== AK2 – Adenylate kinase 2, mitochondrial, Sus scrofa [A0A287AH85] ==

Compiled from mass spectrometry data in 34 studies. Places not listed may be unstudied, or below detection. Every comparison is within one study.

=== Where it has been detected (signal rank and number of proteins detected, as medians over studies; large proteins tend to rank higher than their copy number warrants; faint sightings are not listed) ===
artery — no. 45 of 2100 (1 study)
pancreatic ductal organoids — no. 400 of 8300 (1 study)
oocytes — no. 180 of 1700 (1 study)
liver — no. 320 of 3700 (2 studies, 280 to 350)
heart left ventricle — no. 270 of 2400 (2 studies, 220 to 320)
pancreas — no. 500 of 6500 (2 studies, 450 to 540)
kidney — no. 380 of 3300 (1 study)
heart — no. 270 of 1400 (1 study)
breast — no. 380 of 2200 (1 study)
distal colon — no. 500 of 3200 (1 study)
IPEC-J2 cells (Sus scrofa with Salmonella enterica) — no. 410 of 2100 (1 study)
anterior pituitary cells — no. 740 of 6400 (1 study)
jejunum — no. 340 of 1300 (1 study)
jejunum — no. 580 of 3500 (1 study)
IPEC-J2 cells — no. 470 of 2000 (1 study)
peripheral blood mononuclear cells — no. 570 of 2800 (1 study)
glomerulus — no. 400 of 1400 (1 study)
endometrium — no. 790 of 5100 (1 study)
jejunum (Sus scrofa domesticus with Porcine epidemic diarrhea virus) — no. 440 of 1300 (1 study)
ileum — no. 720 of 3300 (1 study)
duodenum — no. 750 of 3500 (1 study)
sperm — no. 520 of 1700 (1 study)
heart — no. 650 of 2400 (1 study)
airway leukocytes — no. 690 of 2400 (1 study)
fermented sausage (Sus scrofa with Lactococcus lactis) — no. 640 of 1900 (1 study)
cecum — no. 900 of 3500 (1 study)
sperm — no. 660 of 1800 (1 study)
skeletal muscle — no. 950 of 3000 (1 study)
blood plasma — no. 610 of 1000 (1 study)
skeletal muscle — no. 530 of 780 (1 study)
proximal colon — no. 1200 of 3500 (1 study)
lung lower lobe — no. 1200 of 3200 (1 study)
lung upper lobe — no. 1200 of 2900 (1 study)
granulosa cells — no. 1400 of 3700 (2 studies, 730 to 2100)
stomach pylorus — no. 1300 of 3000 (1 study)
lung — no. 1300 of 2400 (1 study)
lung — no. 1800 of 4600 (1 study)
cerebral cortex — no. 2200 of 4600 (1 study)
caudate nucleus — no. 3000 of 5100 (1 study)

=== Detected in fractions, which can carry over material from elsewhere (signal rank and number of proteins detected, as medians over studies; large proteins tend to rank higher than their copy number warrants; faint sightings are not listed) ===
artery, decellularized extracellular matrix — no. 220 of 2400 (1 study)
kidney, cytosol — no. 180 of 1600 (1 study)
liver, cytosol — no. 180 of 1300 (1 study)
liver, microsomes — no. 340 of 1600 (1 study)
gastric parietal cells, tubulovesicles — no. 670 of 2400 (1 study)
gastric parietal cells, stimulation-associated vesicles — no. 700 of 2400 (1 study)